## Sus scrofa TRMT11 (tRNA (guanine(10)-N2)-methyltransferase homolog)

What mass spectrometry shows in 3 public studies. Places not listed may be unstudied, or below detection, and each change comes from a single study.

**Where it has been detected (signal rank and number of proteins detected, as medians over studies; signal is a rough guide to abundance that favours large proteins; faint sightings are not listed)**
lung — #460 of 6100 (1 study)
pituitary gland — #3700 of 6400 (1 study)
pancreatic ductal organoids — #5600 of 8300 (1 study)